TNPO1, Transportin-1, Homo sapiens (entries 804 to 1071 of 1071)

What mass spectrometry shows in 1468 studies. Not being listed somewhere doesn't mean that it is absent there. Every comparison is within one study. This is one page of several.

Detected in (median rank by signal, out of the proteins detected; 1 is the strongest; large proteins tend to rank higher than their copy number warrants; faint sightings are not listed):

  pelvis  no. 2100 of 5400 (1 study)
  femoral artery  no. 1700 of 3600 (1 study)
  amniotic fluid cells  no. 1500 of 2700 (1 study)
  carotid atherosclerotic plaque  no. 1600 of 3000 (2 studies, 1100 to 2100)
  soleus muscle  no. 1700 of 3600 (1 study)
  intestine  no. 1500 of 2600 (1 study)
  sonicate fluid  no. 1500 of 2700 (1 study)
  skeletal muscle fibers  no. 1500 of 2400 (2 studies, 1400 to 1500)
  frontal cortex  no. 1900 of 4100 (3 studies, 1800 to 1900)
  premotor cortex  no. 1800 of 3700 (1 study)
  cerebellum  no. 1800 of 3700 (5 studies, 1500 to 2000)
  tumor-associated macrophages  no. 2100 of 4700 (2 studies, 750 to 3400)
  type 2 skeletal muscle fibers  no. 1300 of 1900 (1 study)
  thyroid  no. 1400 of 2200 (1 study)
  pleura  no. 2300 of 5500 (1 study)
  SCC-25 cells  no. 1800 of 3300 (1 study)
  OCI cells  no. 1700 of 2900 (1 study)
  lymph node  no. 1400 of 2000 (1 study)
  BxPC-3 cells  no. 1800 of 3300 (3 studies, 580 to 1800)
  hippocampus  no. 2000 of 4200 (3 studies, 1500 to 2700)
  PANC-1 and stellate cell co-culture  no. 1500 of 2200 (1 study)
  small airway  no. 1700 of 2600 (1 study)
  middle temporal gyrus  no. 1800 of 3200 (1 study)
  medulla oblongata  no. 1800 of 2900 (1 study)
  thrombus  no. 1600 of 2300 (1 study)
  sensorimotor cortex  no. 1900 of 3200 (1 study)
  HSC-6 cells  no. 1900 of 3200 (1 study)
  muscle-tendon tissue  no. 1900 of 3000 (1 study)
  spleen  no. 2000 of 3200 (1 study)
  motor cortex  no. 2000 of 3000 (1 study)
  intermediate monocytes  no. 2300 of 4100 (1 study)
  prostate tumor orthograft (Homo sapiens with Mus musculus)  no. 1900 of 2700 (1 study)
  skull bone marrow  no. 2900 of 4300 (1 study)
  pelvis bone marrow  no. 3400 of 5500 (1 study)
  vertebra bone marrow  no. 3500 of 5400 (1 study)
  CA1 region of hippocampus  no. 3600 of 5300 (1 study)

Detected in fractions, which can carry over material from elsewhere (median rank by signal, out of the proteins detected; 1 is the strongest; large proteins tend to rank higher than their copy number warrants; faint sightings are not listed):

  SHEP21N cells, membranes  no. 56 of 3200 (1 study)
  PLB-985 cells, extracellular vesicles (Homo sapiens with Aspergillus fumigatus)  no. 71 of 1500 (1 study)
  MOLM-13 cells, mitochondria  no. 110 of 2100 (1 study)
  naive pluripotent stem cells, chromatin  no. 200 of 5600 (1 study)
  HEK293T cells, FUS droplets  no. 130 of 2400 (1 study)
  fibroblasts, cytosol  no. 230 of 6100 (1 study)
  fibroblasts, cytosol (Homo sapiens with Murine respirovirus)  no. 230 of 5900 (1 study)
  fetal cortex cerebroids, insoluble extracellular matrix fraction  no. 150 of 2500 (1 study)
  iPSC-derived cortical neurons, insoluble fraction  no. 200 of 3200 (1 study)
  HEK293 cells, cytosol  no. 210 of 3500 (1 study)
  P493-6 cells, membranes  no. 190 of 2700 (1 study)
  MDA-MB-231 cells, sheddome supernatant  no. 190 of 2100 (1 study)
  HT-1197 cells, amyloid fraction  no. 170 of 1500 (1 study)
  HEK293T cells, gel filtration complex fractions  no. 180 of 1500 (1 study)
  PANC-1 cells, cell surface  no. 190 of 1400 (1 study)
  HEK293 cells, soluble fraction  no. 330 of 4300 (1 study)
  IMR-90 cells, insoluble fraction  no. 470 of 7300 (1 study)
  HEK293F cells, cytoplasm  no. 430 of 5700 (1 study)
  HEK293F cells, nucleus  no. 420 of 5100 (1 study)
  MIA PaCa-2 cells, cell surface  no. 230 of 1300 (1 study)
  pancreatic cancer cell lines, cell surface  no. 380 of 3600 (1 study)
  MHCC97L cells, extracellular vesicles  no. 250 of 1500 (1 study)
  LNCaP cells, extracellular vesicles  no. 400 of 3800 (1 study)
  BLaER1 cells, chromatin  no. 450 of 4800 (1 study)
  brain microvascular endothelial cells, extracellular vesicles  no. 350 of 2900 (1 study)
  HCT116 cells, cytoplasm  no. 360 of 3000 (2 studies, 300 to 420)
  T128 cells, cell surface  no. 350 of 2800 (1 study)
  JEG-3 cells, extracellular vesicles (Homo sapiens with Zika virus)  no. 280 of 1600 (1 study)
  plasma cells, cell surface  no. 400 of 3500 (1 study)
  THP-1 cells, cell surface  no. 160 of 540 (1 study)
  MDA-MB-231 cells, nucleus  no. 480 of 4600 (1 study)
  SH-SY5Y cells, mitochondria  no. 380 of 3000 (1 study)
  keratinocytes, integrin adhesion complexes  no. 270 of 1500 (1 study)
  SUM159PT cells, lipid droplets  no. 180 of 620 (1 study)
  LAPC-4 cells, extracellular vesicles  no. 560 of 5600 (1 study)
  JEG-3 cells, extracellular vesicles  no. 310 of 1600 (1 study)
  Jurkat cells, extracellular vesicles  no. 490 of 4100 (2 studies, 460 to 520)
  SUIT-2 cells, culture medium  no. 330 of 1900 (1 study)
  DiFi cells, extracellular nanoparticles  no. 280 of 1300 (1 study)
  PC-3 cells, extracellular vesicles  no. 480 of 3600 (1 study)
  HEK293T cells, microsomes  no. 640 of 6400 (1 study)
  glioblastoma cells, mitochondria-associated membranes  no. 700 of 7500 (1 study)
  NCI-H358 cells in decellularized lung scaffold, extracellular matrix extract (Homo sapiens with Rattus norvegicus)  no. 450 of 3000 (1 study)
  MIA PaCa-2 cells, culture medium  no. 440 of 2600 (2 studies)
  fibroblasts, organelles (Homo sapiens with Murine respirovirus)  no. 720 of 6700 (1 study)
  HEK293T cells, culture medium  no. 340 of 1600 (1 study)
  Huh7 cells, culture medium  no. 330 of 1400 (1 study)
  fibroblasts, organelles  no. 720 of 6700 (1 study)
  engineered vascular tissue, soluble extract  no. 800 of 8100 (1 study)
  brain microvessels, microvessels  no. 360 of 1600 (1 study)
  HUVEC, culture medium  no. 500 of 3100 (1 study)
  cerebral cortex, microvessels  no. 700 of 6100 (1 study)
  HEK293F cells, cytosol  no. 490 of 2900 (1 study)
  16HBE14o- cells, microvesicles  no. 560 of 3800 (1 study)
  RT4 cells, amyloid fraction  no. 330 of 1300 (1 study)
  breast adipose tissue, extracellular vesicles  no. 440 of 2300 (1 study)
  PANC-1 cells, culture medium  no. 490 of 2800 (1 study)
  HF-TERT fibroblasts, cell surface (Homo sapiens with human cytomegalovirus)  no. 390 of 1700 (1 study)
  pancreatic stellate cells, culture medium  no. 440 of 2100 (1 study)
  MDA-MB-231 cells, cytosol  no. 620 of 4200 (1 study)
  H522 cells, culture medium  no. 340 of 1300 (1 study)
  RKO cells, culture medium  no. 450 of 2200 (1 study)
  MHCC97L cells, culture medium  no. 320 of 1100 (1 study)
  kidney organoids, cellular fraction  no. 640 of 4100 (1 study)
  rhabdomyosarcoma cells, membranes  no. 680 of 4500 (1 study)
  Caco-2 cells, culture medium  no. 460 of 2000 (1 study)
  U2OS cells, mitochondria  no. 480 of 2100 (1 study)
  HIPEC cells, extracellular vesicles (Homo sapiens with Human betaherpesvirus 5)  no. 500 of 2300 (1 study)
  MHCCLM3 cells, extracellular vesicles  no. 400 of 1500 (1 study)
  pancreatic cancer cell lines, nucleus  no. 560 of 2800 (1 study)
  glioblastoma cells, culture medium  no. 510 of 2300 (2 studies, 450 to 570)
  PLB-985 cells, extracellular vesicles  no. 410 of 1500 (1 study)
  vascular smooth muscle cells, extracellular vesicles  no. 660 of 3900 (1 study)
  MDA-MB-231 cells, culture medium  no. 570 of 2700 (3 studies, 280 to 690)
  MIA PaCa-2 cells, membranes  no. 520 of 2300 (1 study)
  HNSCC cell lines, culture medium  no. 600 of 3000 (1 study)
  HCT116 cells, membranes  no. 680 of 3800 (1 study)
  Expi293F cells, extracellular vesicles  no. 590 of 2900 (1 study)
  MDA-MB-468 cells, culture medium  no. 560 of 2400 (1 study)
  Caco-2 cells, extracellular vesicles  no. 470 of 1700 (1 study)
  foreskin fibroblasts, cytoplasm  no. 890 of 5900 (1 study)
  HEK293T cells, lysosomes  no. 600 of 2600 (1 study)
  HCT116 cells, extracellular vesicles  no. 500 of 1800 (1 study)
  HIPEC cells, extracellular vesicles  no. 560 of 2200 (1 study)
  BEAS-2B cells, cytoplasm  no. 730 of 3800 (1 study)
  U2OS cells, nucleus  no. 660 of 3100 (1 study)
  AMO-1 cells, cell surface  no. 660 of 3000 (2 studies, 580 to 740)
  ARH-77 cells, cell surface  no. 600 of 2500 (1 study)
  MEG-01 cells, secretome  no. 590 of 2300 (1 study)
  PNT2 cells, membranes  no. 670 of 3000 (1 study)
  kidney organoids, extracellular matrix  no. 730 of 3500 (1 study)
  adipocytes, mitochondria  no. 560 of 2000 (1 study)
  HEK293 cells, nucleoplasm  no. 790 of 4000 (1 study)
  KE-37 cells, centrosomes  no. 690 of 3000 (1 study)
  Ewing sarcoma xenograft tumors, plasma membrane (Homo sapiens with Mus musculus)  no. 540 of 1800 (1 study)
  K562 cells, lysosomal insoluble fraction  no. 760 of 3600 (1 study)
  LoVo cells, extracellular vesicles  no. 560 of 2000 (1 study)
  SU-DHL-5 cells, chromatin  no. 740 of 3400 (1 study)
  virions (Human betaherpesvirus 5 with Homo sapiens)  no. 620 of 2300 (2 studies, 410 to 820)
  RPMI 8226 cells, cell surface  no. 700 of 2900 (2 studies, 650 to 760)
  kidney tubulointerstitium, cellular fraction  no. 580 of 2000 (1 study)
  NCCIT cells, membranes  no. 770 of 3400 (1 study)
  HD-MB03 cells, nucleus  no. 620 of 2200 (1 study)
  RPE1 cells, DNA-protein cross-links  no. 630 of 2200 (1 study)
  pancreatic ductal adenocarcinoma cells, secretome  no. 750 of 3100 (1 study)
  LS1034 cells, culture medium  no. 1000 of 5700 (1 study)
  K562 cells, NP-40-soluble fraction  no. 1000 of 5400 (1 study)
  apoptotic bodies, extracellular vesicles  no. 650 of 2200 (1 study)
  BEL-1 cells, cell surface  no. 660 of 2300 (1 study)
  lung cancer cell lines, culture medium  no. 890 of 4100 (1 study)
  fibroblasts, nucleus  no. 1100 of 6600 (1 study)
  fetal cortex cerebroids, soluble ECM fraction  no. 750 of 2800 (1 study)
  trophectoderm stem cells, extracellular vesicles  no. 680 of 2300 (1 study)
  HCT116 cells, nucleus  no. 870 of 3500 (1 study)
  pancreatic cancer cell lines, culture medium  no. 940 of 4100 (1 study)
  L363 cells, cell surface  no. 800 of 3000 (1 study)
  BV-173 cells, cell surface  no. 740 of 2500 (1 study)
  MRC-5 cells, membranes  no. 790 of 2800 (1 study)
  fibroblasts, nucleus (Homo sapiens with Murine respirovirus)  no. 1200 of 6600 (1 study)
  16HBE14o- cells, microvesicles (Homo sapiens with Mycobacteroides abscessus)  no. 1000 of 4500 (1 study)
  KG-1a cells, SMA-resistant membranes  no. 790 of 2700 (1 study)
  spinal cord, synaptoneurosomes  no. 1100 of 5500 (1 study)
  metastatic melanoma tissue, extracellular vesicles  no. 1200 of 6000 (1 study)
  brain white matter, myelin  no. 1100 of 4600 (1 study)
  induced pluripotent stem cells, mitochondria-enriched membranes  no. 930 of 3300 (1 study)
  ASC52telo cells, extracellular vesicles  no. 990 of 3700 (1 study)
  colorectal cancer cell lines, culture medium  no. 1000 of 4100 (1 study)
  cancer-associated fibroblasts, culture medium  no. 1000 of 4100 (1 study)
  RPE1 cells, chromatin  no. 1200 of 4600 (1 study)
  cerebral cortex, synaptoneurosomes  no. 1300 of 5400 (1 study)
  IMR-90 cells, soluble fraction  no. 1500 of 7100 (1 study)
  iPSC-derived cardiac fibroblast matrix, decellularized extracellular matrix  no. 1300 of 5700 (1 study)
  neuroblastoma xenograft, plasma membrane  no. 1200 of 4400 (1 study)
  HEK293 cells, chromatin  no. 1200 of 4500 (1 study)
  U2OS cells, mitochondria-enriched membranes  no. 1200 of 3900 (1 study)
  engineered vascular tissue, ECM-enriched extract (guanidine)  no. 1800 of 7800 (1 study)
  A549 cells, late endosomes (Homo sapiens with Influenza A virus)  no. 1700 of 7200 (1 study)
  A549 cells, early endosomes (Homo sapiens with Influenza A virus)  no. 1900 of 7400 (1 study)

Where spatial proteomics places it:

  cytosol  U2OS cells, HEK293 cells, SGBS adipocytes, SGBS preadipocytes, THP-1 cells, CFBE41o- cells, A549 cells
  cytosol, including cytoskeleton  HCC827 cells, NCI-H322 cells

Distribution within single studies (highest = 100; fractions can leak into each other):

  induced pluripotent stem cells 100, neural progenitor cells 46, cortical neurons 39
  liver sinusoidal endothelial cells 100, hepatic stellate cells 72, Kupffer cells 26, hepatocytes 12
  Mono-Mac-6 cells 100, MM6 cells 94, THP-1 cells 64, RS4;11 cells 62, down to SET-2 cells 36
  fractions of trophectoderm stem cells: whole 100, extracellular vesicles 72, nanovesicles 49
  HuH-1 cells 100, HLE cells 83, SNU-182 cells 75, HLF cells 75, down to HepG2 cells 44
  SW1990 cells 100, AsPC-1 cells 96, MIA PaCa-2 cells 73, HPAC cells 71, down to PANC-1 cells 44
  PH5CM-LTb1 cells 100, HuH-1 cells 97, PH5CH-LTm cells 84, HLE cells 80, down to HepG2 cells 42
  PANC-1 cells 100, PANC-1 and stellate cell co-culture 91, pancreatic stellate cells 20
  ES-2 cells 100, SK-OV-3 cells 95, NIH:OVCAR-3 cells 94, A2780 cells 89, down to KURAMOCHI cells 43
  fractions of neural stem cells: cytosol 100, whole 96, nucleus 49
  K562 cells 100, MOLM-16 cells 82, NOMO-1 cells 47
  fractions of HEK293T cells: whole 100, microsomes 93, REEP5-positive ER membrane vesicles 43

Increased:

  PeS-9 (4 µM, 48 h) vs DMSO vehicle — human 22Rv1 prostate cancer cells — 2.1× (n=3)
  CR-1-31-B (10 nM, 36 h) vs DMSO — BRAF-inhibitor-resistant human A375R melanoma cells selected with PLX4032 — 1.5× (n=4)
  7 days storage vs immediate processing, citrate tube — large extracellular vesicles isolated from blood plasma of healthy adults — quantified only in Citrate 7 d (n=3)
  SARS-CoV-2 infection (24 h) vs mock — human Calu-3 cells — 1.4× (n=3)
  covalent PIN1 inhibitor CL41 vs DMSO — cultured human cells — 1.5× (n=2)
  covalent PIN1 inhibitor CL71 vs DMSO — cultured human cells — 1.3× (n=2)
  UVA irradiation (24 h) vs unirradiated — human HaCaT keratinocyte cell line — 1.8× (n=5)
  NUP58 hypomorphic mutant clones vs empty vector control, both early passage — human HAP1 cells — 1.6× (n=3)
  MG132 vs DMSO in cysteine-free medium — human HEK293T cells — 2.3× (n=4)
  25 µM mitragynine (24 h) vs DMSO vehicle — human HT-29 colorectal adenocarcinoma cells — 1.8× (n=5)
  50 µM mitragynine (24 h) vs DMSO vehicle — human HT-29 colorectal adenocarcinoma cells — 1.5× (n=5)
  hepatocellular carcinoma tumor vs adjacent non-tumor tissue — liver tissue from patients with hepatocellular carcinoma — 1.6× (n=124)
  lymphocyte-rich hepatocellular carcinoma vs adjacent normal tissue — formalin-fixed paraffin-embedded liver tissue from patients with hepatocellular carcinoma — 10× (n=13)
  CPYPP (10 µM, 24 h) vs untreated — human MDA-MB-435 cells — 1.6× (n=2)
  ONECUT2 induction with doxycycline vs uninduced — human NCI-H510 small cell lung cancer cells with doxycycline-inducible ONECUT2 — 1.7× (n=4)
  48 h after enzymatic dissociation vs undissociated monolayer — human induced pluripotent stem cell-derived retinal pigment epithelium monolayers — 1.4× (n=3)
  2 days after wounding vs 1 day after wounding — full-thickness skin biopsies from leg wounds of healthy older adults — 1.8× (n=14)
  7 days after wounding vs 1 day after wounding — full-thickness skin biopsies from leg wounds of healthy older adults — 1.3× (n=14)
  Semliki Forest virus infection vs mock — human THP-1 cells — 1.6× (n=4)
  CPSF6 knockdown vs non-silencing control, both at 32 °C — human U-2 OS osteosarcoma cells — 1.5× (n=4)
  IFN-γ (24 h) vs untreated control at 24 h — human U-2 OS osteosarcoma cells — 1.7× (n=3)
  TNF plus Smac mimetic plus IDN-6556 (3 h) vs untreated — culture supernatant of human U937 cells — 2.6× (n=4)
  100 mM ethanol for 48 h vs untreated — human VL-17A cells (HepG2 derivative overexpressing alcohol dehydrogenase and CYP2E1) — 1.6× (n=5)

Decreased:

  L37AY40A mutant anastellin (30 µM, 24 h) vs untreated — conditioned basal media from primary human coronary artery smooth muscle cells — quantified only in control (n=3)
  cortical organoids (IDMA medium) vs undifferentiated iPSCs — 10-week cortical organoids differentiated from human induced pluripotent stem cells vs human induced pluripotent stem cells (UCLiOO017-A-1 line) — 2.2× (n=3)
  cortical organoids (BrainPhys medium) vs undifferentiated iPSCs — 10-week cortical organoids differentiated from human induced pluripotent stem cells vs human induced pluripotent stem cells (UCLiOO017-A-1 line) — 2.2× (n=3)
  60 days of differentiation vs undifferentiated stem cells — human neocortex-derived neuroepithelial stem cell cultures — 1.5× (n=3)
  90 days of differentiation vs undifferentiated stem cells — human neocortex-derived neuroepithelial stem cell cultures — 1.5× (n=3)
  3D bioreactor vs 2D plate culture, exomeres — conditioned medium of human DiFi colorectal cancer cells — 3× (n=3)
  3D bioreactor vs 2D plate culture, supermeres — conditioned medium of human DiFi colorectal cancer cells — 8.9× (n=3)
  Alzheimer's disease (Braak 4-6) vs non-demented controls (Braak 0-3) — frontal cortex tissue homogenates from human donors — 1.6× (n=30)
  cerebral amyloid angiopathy vs non-demented controls (Braak 0-3) — frontal cortex tissue homogenates from human donors — 1.8× (n=5)
  differentiated glioma cells vs glioma stem-like cells — conditioned medium of patient-derived human glioblastoma cell lines MGG4, MGG6 and MGG8 — 5.1× (n=3)
  day 12 of HC3X differentiation vs day 0 undifferentiated — human induced pluripotent stem cells undergoing hepatogenic differentiation — 1.6× (n=4)
  day 20 of HC3X differentiation vs day 0 undifferentiated — human induced pluripotent stem cells undergoing hepatogenic differentiation — 1.9× (n=4)
  induced hepatocytes vs iPSCs, both control — induced hepatocytes differentiated from human iPSCs in culture vs human induced pluripotent stem cells — 1.7× (n=5)
  9 days of differentiation vs undifferentiated iPSCs — human iPSC-derived NGN2-induced glial-free excitatory neurons (igNeurons) differentiated from iPSCs — 1.7× (n=3)
  day 40 neurons vs undifferentiated iPSCs — human iPSC-derived NGN2-induced glial-free excitatory neurons (igNeurons) differentiated from iPSCs — 2× (n=3)
  day 4 of differentiation vs day 0 iPSCs — human Ff-I01 iPSCs differentiated into hepatocyte-like cells in 2D culture — 1.4× (n=2)
  day 7 of differentiation vs day 0 iPSCs — human Ff-I01 iPSCs differentiated into hepatocyte-like cells in 2D culture — 1.6× (n=3)
  day 9 of differentiation vs day 0 iPSCs — human Ff-I01 iPSCs differentiated into hepatocyte-like cells in 2D culture — 1.5× (n=3)
  day 11 of differentiation vs day 0 iPSCs — human Ff-I01 iPSCs differentiated into hepatocyte-like cells in 2D culture — 1.8× (n=3); this study has 3 more such comparisons
  day 15 of differentiation vs day 0, wild type — human LUHMES cells differentiated towards neurons in culture — 1.6× (n=3)
  formalin-fixed paraffin-embedded vs fresh frozen preservation — WHO grade I meningioma tumour tissue from patients — 1.9× (n=8)
  interferon gamma (M1 polarisation) vs M-CSF-only control — surface proteins of human monocyte-derived macrophages differentiated in culture from CD14+ blood monocytes — 1.6× (n=2)
  neural progenitor cells vs pluripotent stem cells — neural progenitor cells differentiated from human induced pluripotent stem cells vs human induced pluripotent stem cells — 2.1× (n=6)
  day 59 duct-like organoids vs day 13 pancreatic progenitors — pancreatic cells differentiated in vitro from human embryonic stem cell line HUES8 — 1.3× (n=3)
  FB23-2 (8 µM, 24 h) vs DMSO — patient-derived SU-DIPGXIII diffuse midline glioma cells — 1.6× (n=3)
  oxaliplatin vs untreated, both with scramble siRNA — human SW620 colorectal cancer cells — 2× (n=3)
  reconditioning with whole blood vs decellularized — tissue-engineered human veins — 1.5× (n=15)
  aging vs control — human WI-38 fibroblast cells — 1.4×

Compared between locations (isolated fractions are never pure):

  density fraction 4 (endo-lysosomal-enriched EVs) vs fraction 1 (plasma membrane-enriched EVs) — extracellular vesicles isolated by density gradient from postmortem brain tissue of individuals with Alzheimer's disease — 2.7× higher (n=8)
  P1 subpopulation vs unfractionated bulk sEVs — Homo sapiens cardiac progenitor cells extracellular vesicles — 1.6× lower (n=4)
  nucleus vs cytosol, resting cells — Homo sapiens CD4+ T cells — 2.2× lower (n=3)
  membrane/organelle fraction vs cytosol, resting cells — Homo sapiens CD4+ T cells — 1.7× lower (n=3)
  isolated cerebral vessels vs bulk cortical tissue — cortical brain tissue of healthy adult humans — 4.4× higher (n=4)
  supermeres vs extracellular vesicle pellet, 2D culture — conditioned medium of human DiFi colorectal cancer cells — 2.4× lower (n=3)
  exomeres vs extracellular vesicle pellet, 3D culture — conditioned medium of human DiFi colorectal cancer cells — 2.8× lower (n=3)
  supermeres vs extracellular vesicle pellet, 3D culture — conditioned medium of human DiFi colorectal cancer cells — 31× lower (n=3)
  hepatic stellate cells vs hepatocytes — Homo sapiens — 4.9× higher (n=3)
  HepG2 cells vs PH5CH hepatocytes — Homo sapiens — 1.7× lower (n=3)
  HT-29 cells vs iPSCs — Homo sapiens — 1.3× lower (n=3)
  100,000 g pellet vs 10,000 g pellet — extracellular vesicles from conditioned medium of human Jurkat cells — 1.6× lower (n=3)
  KURAMOCHI vs NIHOVCAR3 cells — Homo sapiens — 2.2× lower (n=6)
  liver sinusoidal endothelial cells vs hepatocytes — Homo sapiens — 7.3× higher (n=3)
  MCF-7 vs HEK293 cells — Homo sapiens — 1.6× lower (n=3)
  extracellular vesicle fraction vs soluble factor fraction — serum-free conditioned medium of human MRC5 lung fibroblasts — 9.1× lower (n=5)
  nucleus vs whole cell input — human neural stem cells — 1.9× lower (n=4)
  nucleus vs cytosol — human neural stem cells — 2.1× lower (n=4)
  PC3 vs 22RV1 cells, both vehicle controls in full medium — Homo sapiens — 1.8× higher (n=2)
  subacromial bursa vs supraspinatus tendon — Homo sapiens — 1.9× lower (n=7)
  large extracellular vesicles vs cell lysate — human SW480 colorectal cancer cells — 2.7× lower (n=3)
  small extracellular vesicles vs cell lysate — human SW620 colorectal cancer cells — 3.4× lower (n=3)
  large extracellular vesicles vs cell lysate — human SW620 colorectal cancer cells — 2.2× lower (n=3)
  extruded nanovesicles vs whole cell lysate — Homo sapiens trophectoderm stem cells — 2.4× lower (n=5)

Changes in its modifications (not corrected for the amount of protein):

  K81 ubiquitination (diGly remnant on lysine) (Q92973): CCNF knockout vs wild type — human SH-SY5Y cells — 1.6× lower (n=4)
  S32 phosphorylation (Q92973): DYRK1B-SFB overexpression (doxycycline, 36 h) vs DYRK1B control line — human RPE1 epithelial cells — 2.1× higher (n=2)
  S339 phosphorylation (Q92973): vvDD-IL2 vaccinia virus infection vs mock — human PANC-1 pancreatic carcinoma cells — 1.5× higher (n=4)
  S881 phosphorylation (Q92973): 10% serum (10 min) vs untreated — human DLD-1 cells — 34× higher (n=4)
  T36 phosphorylation (Q92973): 10% serum (10 min) vs untreated — human HaCaT cells — 2.4× higher (n=4)